**SENP3, Uncharacterized protein, Canis lupus [F1P895]**

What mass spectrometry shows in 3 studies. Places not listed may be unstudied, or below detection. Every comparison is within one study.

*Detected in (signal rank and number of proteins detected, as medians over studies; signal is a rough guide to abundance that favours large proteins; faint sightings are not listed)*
mammary tumor  rank 130 of 2000 (1 study)
endothelial colony-forming cells  rank 4700 of 7200 (1 study)

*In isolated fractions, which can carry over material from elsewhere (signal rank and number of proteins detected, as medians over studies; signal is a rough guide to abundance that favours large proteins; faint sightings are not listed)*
jejunum, mucus  rank 260 of 3500 (1 study)
ileum, mucus  rank 280 of 3100 (1 study)
distal colon, mucus  rank 300 of 3600 (1 study)
duodenum, mucus  rank 300 of 3300 (1 study)
proximal colon, mucus  rank 320 of 3200 (1 study)
cecum, mucus  rank 440 of 2700 (1 study)